**Proteins co-purifying with HA-tagged SRBD1 from crosslinked human HAP1 cells (RIME)**

SRBD1 is a conserved protein with an S1 RNA-binding domain that binds single-stranded DNA and is needed for sister chromatids to separate properly in mitosis, acting alongside topoisomerase IIα and condensin. Human HAP1 cells whose SRBD1 carries an HA tag and an auxin-inducible degron were crosslinked with formaldehyde, and chromatin-associated complexes were captured on anti-HA beads. Parental HAP1 cells without the tag went through the same procedure to show background binding to the beads.

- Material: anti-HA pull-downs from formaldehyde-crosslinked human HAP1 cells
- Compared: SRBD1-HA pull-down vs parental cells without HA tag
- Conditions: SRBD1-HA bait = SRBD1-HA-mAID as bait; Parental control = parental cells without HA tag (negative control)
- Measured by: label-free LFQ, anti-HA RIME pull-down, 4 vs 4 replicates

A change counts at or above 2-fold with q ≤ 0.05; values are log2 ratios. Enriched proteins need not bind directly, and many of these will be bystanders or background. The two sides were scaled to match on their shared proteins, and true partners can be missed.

Of 1907 proteins tested, 268 were enriched.

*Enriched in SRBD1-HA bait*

| symbol | accession | log2 ratio | same direction in |
| --- | --- | --- | --- |
| SRBD1 | Q8N5C6 | +7.4 | 4/4 |
| GTF3C1 | Q12789 | +3.6 | 4/4 |
| PBRM1 | Q86U86 | +3.4 | 4/4 |
| ATAD2 | Q6PL18 | +3.3 | 4/4 |
| SCML2 | Q9UQR0 | +3.2 | 4/4 |
| PDCD11 | Q14690 | +3.2 | 4/4 |
| PHF8 | Q9UPP1 | +3.2 | 4/4 |
| ADNP | Q9H2P0 | +3.1 | 4/4 |
| SUPT6H | Q7KZ85 | +3.0 | 4/4 |
| SBNO1 | A3KN83 | +3.0 | 4/4 |
| POGZ | Q7Z3K3 | +3.0 | 4/4 |
| CDCA2 | Q69YH5 | +2.9 | 4/4 |
| COIL | P38432 | +2.8 | 4/4 |
| ANLN | Q9NQW6 | +2.7 | 4/4 |
| SUGP2 | Q8IX01 | +2.6 | 4/4 |
| RNF20 | Q5VTR2 | +2.5 | 4/4 |
| KIF22 | Q14807 | +2.5 | 4/4 |
| UBR5 | O95071 | +2.4 | 4/4 |
| POLE | Q07864 | +2.4 | 4/4 |
| NUSAP1 | Q9BXS6 | +2.4 | 4/4 |
| KDM3B | Q7LBC6 | +2.4 | 4/4 |
| DDX47 | Q9H0S4 | +2.3 | 4/4 |
| HELLS | Q9NRZ9 | +2.3 | 4/4 |
| YLPM1 | P49750 | +2.3 | 4/4 |
| TONSL | Q96HA7 | +2.3 | 4/4 |
| RCOR1 | Q9UKL0 | +2.3 | 4/4 |
| USP48 | Q86UV5 | +2.2 | 4/4 |
| TLE3 | Q04726 | +2.2 | 4/4 |
| ARID1A | O14497 | +2.1 | 4/4 |
| BAZ1A | Q9NRL2 | +2.1 | 4/4 |
| TASOR | Q9UK61 | +2.1 | 4/4 |
| PWP2 | Q15269 | +2.1 | 4/4 |
| FANCD2 | Q9BXW9 | +2.1 | 4/4 |
| UTP14A | Q9BVJ6 | +2.0 | 4/4 |
| ZNF638 | Q14966 | +2.0 | 4/4 |
| NOP14 | P78316 | +2.0 | 4/4 |
| SMARCE1 | Q969G3 | +1.9 | 4/4 |
| RBM28 | Q9NW13 | +1.9 | 4/4 |
| TRIM33 | Q9UPN9 | +1.8 | 4/4 |
| SMC6 | Q96SB8 | +1.8 | 4/4 |
| BLM | P54132 | +1.8 | 4/4 |
| TBL1XR1 | Q9BZK7 | +1.8 | 4/4 |
| ERCC3 | P19447 | +1.7 | 4/4 |
| NCOA5 | Q9HCD5 | +1.7 | 4/4 |
| ZNF326 | Q5BKZ1 | +1.7 | 4/4 |
| NXF1 | Q9UBU9 | +1.7 | 4/4 |
| HEATR1 | Q9H583 | +1.7 | 4/4 |
| GATAD2A | Q86YP4 | +1.7 | 4/4 |
| SUPT5H | O00267 | +1.7 | 4/4 |
| RAD21 | O60216 | +1.7 | 4/4 |
| HNRNPM | P52272 | +1.7 | 4/4 |
| SFPQ | P23246 | +1.7 | 4/4 |
| EXOSC10 | Q01780 | +1.7 | 4/4 |
| DBR1 | Q9UK59 | +1.7 | 4/4 |
| QKI | Q96PU8 | +1.7 | 4/4 |
| DDX24 | Q9GZR7 | +1.7 | 4/4 |
| RNF2 | Q99496 | +1.7 | 4/4 |
| TIMELESS | Q9UNS1 | +1.7 | 4/4 |
| GTF3C5 | Q9Y5Q8 | +1.6 | 4/4 |
| WDR3 | Q9UNX4 | +1.6 | 4/4 |
| MTA3 | Q9BTC8 | +1.6 | 4/4 |
| RNF40 | O75150 | +1.6 | 4/4 |
| RBMX | P38159 | +1.6 | 4/4 |
| MATR3 | P43243 | +1.6 | 4/4 |
| RBM6 | P78332 | +1.6 | 4/4 |
| RPL7L1 | Q6DKI1 | +1.6 | 4/4 |
| FTSJ3 | Q8IY81 | +1.6 | 4/4 |
| POLR2A | P24928 | +1.6 | 4/4 |
| MORC2 | Q9Y6X9 | +1.6 | 4/4 |
| KHDRBS1 | Q07666 | +1.6 | 4/4 |
| NIFK | Q9BYG3 | +1.6 | 4/4 |
| GTF3C4 | Q9UKN8 | +1.5 | 4/4 |
| PSPC1 | Q8WXF1 | +1.5 | 4/4 |
| TOPBP1 | Q92547 | +1.5 | 4/4 |
| UTP4 | Q969X6 | +1.5 | 4/4 |
| RBMXL1 | Q96E39 | +1.5 | 4/4 |
| CHAMP1 | Q96JM3 | +1.5 | 4/4 |
| RING1 | Q06587 | +1.5 | 4/4 |
| DDX27 | Q96GQ7 | +1.5 | 4/4 |
| HNRNPC | P07910 | +1.5 | 4/4 |
| RBM14 | Q96PK6 | +1.5 | 4/4 |
| TBL3 | Q12788 | +1.5 | 4/4 |
| C15orf39 | Q6ZRI6 | +1.5 | 4/4 |
| HNRNPLL | Q8WVV9 | +1.5 | 4/4 |
| RBM12 | Q9NTZ6 | +1.5 | 4/4 |
| NONO | Q15233 | +1.5 | 4/4 |
| MAZ | P56270 | +1.5 | 4/4 |
| POU5F1 | Q01860 | +1.5 | 4/4 |
| BRIX1 | Q8TDN6 | +1.5 | 4/4 |
| STAG2 | Q8N3U4 | +1.5 | 4/4 |
| GTF2I | P78347 | +1.5 | 4/4 |
| HNRNPA2B1 | P22626 | +1.5 | 4/4 |
| TPX2 | Q9ULW0 | +1.4 | 4/4 |
| EMG1 | Q92979 | +1.4 | 4/4 |
| HNRNPU | Q00839 | +1.4 | 4/4 |
| HNRNPA0 | Q13151 | +1.4 | 4/4 |
| FUBP1 | Q96AE4 | +1.4 | 4/4 |
| CHD1 | O14646 | +1.4 | 4/4 |
| TRIM28 | Q13263 | +1.4 | 4/4 |
| FUS | P35637 | +1.4 | 4/4 |
| CBX5 | P45973 | +1.4 | 4/4 |
| NOP2 | P46087 | +1.4 | 4/4 |
| HNRNPH1 | P31943 | +1.4 | 4/4 |
| RPRD1A | Q96P16 | +1.4 | 4/4 |
| DDX17 | Q92841 | +1.4 | 4/4 |
| HNRNPH3 | P31942 | +1.4 | 4/4 |
| SAFB | Q15424 | +1.4 | 4/4 |
| RALY | Q9UKM9 | +1.4 | 4/4 |
| HNRNPK | P61978 | +1.4 | 4/4 |
| HNRNPA1/HNRNPA1L2 | P09651 | +1.4 | 4/4 |
| DDX5 | P17844 | +1.4 | 4/4 |
| SMARCA1 | P28370 | +1.4 | 4/4 |
| PUM3 | Q15397 | +1.4 | 4/4 |
| KAT7 | O95251 | +1.4 | 4/4 |
| RBM12B | Q8IXT5 | +1.4 | 4/4 |
| MYBBP1A | Q9BQG0 | +1.4 | 4/4 |
| NELFA | Q9H3P2 | +1.4 | 4/4 |
| RRS1 | Q15050 | +1.3 | 4/4 |
| TOP3A | Q13472 | +1.3 | 4/4 |
| HNRNPD | Q14103 | +1.3 | 4/4 |
| GTF3C3 | Q9Y5Q9 | +1.3 | 4/4 |
| KIF4A | O95239 | +1.3 | 4/4 |
| ELAVL1 | Q15717 | +1.3 | 4/4 |
| TRIM22 | Q8IYM9 | +1.3 | 4/4 |
| DDX54 | Q8TDD1 | +1.3 | 4/4 |
| WDR43 | Q15061 | +1.3 | 4/4 |
| HNRNPA3 | P51991 | +1.3 | 4/4 |
| SLTM | Q9NWH9 | +1.3 | 4/4 |
| CTBP2 | P56545 | +1.3 | 4/4 |
| KIF20A | O95235 | +1.3 | 4/4 |
| RBFOX1/RBFOX2/RBFOX3 | Q9NWB1 | +1.3 | 4/4 |
| HNRNPL | P14866 | +1.3 | 4/4 |
| HNRNPR | O43390 | +1.3 | 4/4 |
| RBM4 | Q9BWF3 | +1.3 | 4/4 |
| GTPBP4 | Q9BZE4 | +1.3 | 4/4 |
| HNRNPUL1 | Q9BUJ2 | +1.3 | 4/4 |
| BMS1 | Q14692 | +1.3 | 4/4 |
| GPKOW | Q92917 | +1.3 | 4/4 |
| RRP1B | Q14684 | +1.3 | 4/4 |
| NELFB | Q8WX92 | +1.3 | 4/4 |
| NOSIP | Q9Y314 | +1.3 | 4/4 |
| SOX2 | P48431 | +1.3 | 4/4 |
| WDR36 | Q8NI36 | +1.3 | 4/4 |
| NUMA1 | Q14980 | +1.3 | 4/4 |
| NOL6 | Q9H6R4 | +1.3 | 4/4 |
| HNRNPDL | O14979 | +1.3 | 4/4 |
| WDR5 | P61964 | +1.3 | 4/4 |
| GTF3C2 | Q8WUA4 | +1.3 | 4/4 |
| RPA2 | P15927 | +1.2 | 4/4 |
| PTBP2 | Q9UKA9 | +1.2 | 4/4 |
| WAPL | Q7Z5K2 | +1.2 | 4/4 |
| LAS1L | Q9Y4W2 | +1.2 | 4/4 |
| TAF15 | Q92804 | +1.2 | 4/4 |
| TARDBP | Q13148 | +1.2 | 4/4 |
| EWSR1 | Q01844 | +1.2 | 4/4 |
| RACGAP1 | Q9H0H5 | +1.2 | 4/4 |
| WDR82 | Q6UXN9 | +1.2 | 4/4 |
| CCAR2 | Q8N163 | +1.2 | 4/4 |
| PTBP1 | P26599 | +1.2 | 4/4 |
| CEBPZ | Q03701 | +1.2 | 4/4 |
| DHX9 | Q08211 | +1.2 | 4/4 |
| PUS7 | Q96PZ0 | +1.2 | 4/4 |
| NKRF | O15226 | +1.2 | 4/4 |
| CIRBP | Q14011 | +1.2 | 4/4 |
| KHSRP | Q92945 | +1.2 | 4/4 |
| MKI67 | P46013 | +1.2 | 4/4 |
| BAZ1B | Q9UIG0 | +1.2 | 4/4 |
| NOC4L | Q9BVI4 | +1.2 | 4/4 |
| ILF3 | Q12906 | +1.2 | 4/4 |
| TASOR2 | Q5VWN6 | +1.2 | 4/4 |
| ORC2 | Q13416 | +1.2 | 4/4 |
| RAVER1 | Q8IY67 | +1.2 | 4/4 |
| MTA1 | Q13330 | +1.2 | 4/4 |
| XRCC1 | P18887 | +1.2 | 4/4 |
| HNRNPF | P52597 | +1.2 | 4/4 |
| XRN2 | Q9H0D6 | +1.2 | 4/4 |
| AKAP8L | Q9ULX6 | +1.2 | 4/4 |
| SRSF9 | Q13242 | +1.2 | 4/4 |
| WDHD1 | O75717 | +1.1 | 4/4 |
| WDR18 | Q9BV38 | +1.1 | 4/4 |
| SMARCAD1 | Q9H4L7 | +1.1 | 4/4 |
| ZNF512 | Q96ME7 | +1.1 | 4/4 |
| UTP18 | Q9Y5J1 | +1.1 | 4/4 |
| PABPN1 | Q86U42 | +1.1 | 4/4 |
| RTF2 | Q9BY42 | +1.1 | 4/4 |
| UHRF1 | Q96T88 | +1.1 | 4/4 |
| CBX3 | Q13185 | +1.1 | 4/4 |
| HLTF | Q14527 | +1.1 | 4/4 |
| HNRNPAB | Q99729 | +1.1 | 4/4 |
| CTBP1 | Q13363 | +1.1 | 4/4 |
| TOP2A | P11388 | +1.1 | 4/4 |
| SART3 | Q15020 | +1.1 | 4/4 |
| SMC1A | Q14683 | +1.1 | 4/4 |
| CELF1 | Q92879 | +1.1 | 4/4 |
| ZFR | Q96KR1 | +1.1 | 4/4 |
| KDM1A | O60341 | +1.1 | 4/4 |
| XAB2 | Q9HCS7 | +1.1 | 4/4 |
| AURKB | Q96GD4 | +1.1 | 4/4 |
| DNAJC9 | Q8WXX5 | +1.1 | 4/4 |
| EBNA1BP2 | Q99848 | +1.1 | 4/4 |
| CHD4 | Q14839 | +1.1 | 4/4 |
| LARP7 | Q4G0J3 | +1.1 | 4/4 |
| POLD2 | P49005 | +1.1 | 4/4 |
| ORC5 | O43913 | +1.1 | 4/4 |
| WRNIP1 | Q96S55 | +1.1 | 4/4 |
| ANP32E | Q9BTT0 | +1.1 | 4/4 |
| NSUN5 | Q96P11 | +1.1 | 4/4 |
| PRC1 | O43663 | +1.1 | 4/4 |
| RSL1D1 | O76021 | +1.1 | 4/4 |
| RPA1 | P27694 | +1.1 | 4/4 |
| PPHLN1 | Q8NEY8 | +1.1 | 4/4 |
| SMARCD2 | Q92925 | +1.1 | 4/4 |
| RRP9 | O43818 | +1.1 | 4/4 |
| INTS13 | Q9NVM9 | +1.1 | 4/4 |
| GATAD2B | Q8WXI9 | +1.1 | 4/4 |
| AATF | Q9NY61 | +1.1 | 4/4 |
| NLE1 | Q9NVX2 | +1.0 | 4/4 |
| HMGB2 | P26583 | +1.0 | 4/4 |
| HDAC2 | Q92769 | +1.0 | 4/4 |
| NOC2L | Q9Y3T9 | +1.0 | 4/4 |
| SMARCA4 | P51532 | +1.0 | 4/4 |
| PPIL2 | Q13356 | +1.0 | 4/4 |
| RECQL | P46063 | +1.0 | 4/4 |
| RBM3 | P98179 | +1.0 | 4/4 |
| PDS5A | Q29RF7 | +1.0 | 4/4 |
| PELP1 | Q8IZL8 | +1.0 | 4/4 |
| IWS1 | Q96ST2 | +1.0 | 4/4 |
| HMG20A | Q9NP66 | +1.0 | 4/4 |
| HMGB3 | O15347 | +1.0 | 4/4 |
| DDX18 | Q9NVP1 | +1.0 | 4/4 |
| SMARCC2 | Q8TAQ2 | +1.0 | 4/4 |
| TRMT1L | Q7Z2T5 | +1.0 | 4/4 |
| NCAPG2 | Q86XI2 | +1.0 | 4/4 |
| GTF2E2 | P29084 | +1.0 | 4/4 |
| PARP1 | P09874 | +1.0 | 4/4 |
| SUMO1 | P63165 | +1.0 | 4/4 |
| MTA2 | O94776 | +1.0 | 4/4 |
| DCAF13 | Q9NV06 | +1.0 | 4/4 |
| SMARCA5 | O60264 | +1.0 | 4/4 |
| PPP1R10 | Q96QC0 | +1.0 | 4/4 |
| MLH1 | P40692 | +1.0 | 4/4 |
| MBD3 | O95983 | +1.0 | 4/4 |
| KIF23 | Q02241 | +1.0 | 4/4 |
| POP1 | Q99575 | +1.0 | 4/4 |
| SUB1 | P53999 | +1.0 | 4/4 |
| SIN3A | Q96ST3 | +1.0 | 4/4 |
| SMC3 | Q9UQE7 | +1.0 | 4/4 |
| CDC73 | Q6P1J9 | +1.0 | 4/4 |

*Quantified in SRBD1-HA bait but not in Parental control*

| gene | accession | replicates detected |
| --- | --- | --- |
| SUMO3 | P55854 | 4/4 |
| NOL9 | Q5SY16 | 4/4 |
| PIAS2 | O75928 | 4/4 |
| CHD1L | Q86WJ1 | 4/4 |
| SMAP | O00193 | 4/4 |
| SSBP3/SSBP2 | Q9BWW4 | 4/4 |
| MBNL1 | Q9NR56 | 4/4 |
| SENP3 | Q9H4L4 | 4/4 |
| DDX52 | Q9Y2R4 | 4/4 |
| ARID3B | Q8IVW6 | 4/4 |
| CCNA2 | P20248 | 4/4 |
| DIDO1 | Q9BTC0 | 4/4 |
| ZMYM3 | Q14202 | 4/4 |
| CCNK | O75909 | 4/4 |
| PIAS1 | O75925 | 4/4 |
| ZNF281 | Q9Y2X9 | 4/4 |
| WIZ | O95785 | 4/4 |
| NSD2 | O96028 | 4/4 |
| SMARCB1 | Q12824 | 4/4 |
| SSU72 | Q9NP77 | 4/4 |

The proteins most enriched with SRBD1 are largely chromatin and transcription factors, including the TFIIIC subunit GTF3C1, the SWI/SNF components PBRM1 and SMARCB1, the elongation factor SPT6 and the histone demethylase PHF8. Mitotic proteins such as CDCA2, anillin, KIF22, NUSAP1 and cyclin A2 are also enriched, and the SUMO pathway proteins SUMO3, PIAS2 and SENP3 were detected only with the tagged bait. Because formaldehyde crosslinking captures neighbours on chromatin, co-purification does not imply direct binding.